# Os02g0171100 (Glyceraldehyde-3-phosphate dehydrogenase), Oryza sativa [Q6H703]

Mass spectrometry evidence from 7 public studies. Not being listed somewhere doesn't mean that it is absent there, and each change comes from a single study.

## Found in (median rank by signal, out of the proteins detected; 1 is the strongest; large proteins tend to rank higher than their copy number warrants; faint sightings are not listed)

seed [rank 460 of 6000 (1 study)]
cultured cells [rank 470 of 1900 (1 study)]
leaf [rank 990 of 7700 (4 studies, 290 to 3500)]
shoot [rank 1100 of 4300 (1 study)]
shoot (Oryza sativa with Rhizoctonia solani) [rank 1200 of 4300 (1 study)]
seedling [rank 1200 of 4200 (1 study)]

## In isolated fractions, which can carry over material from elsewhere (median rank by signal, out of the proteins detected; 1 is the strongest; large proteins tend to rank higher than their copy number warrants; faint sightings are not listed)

shoot, extracellular vesicles (Oryza sativa with Rhizoctonia solani) [rank 410 of 3300 (1 study)]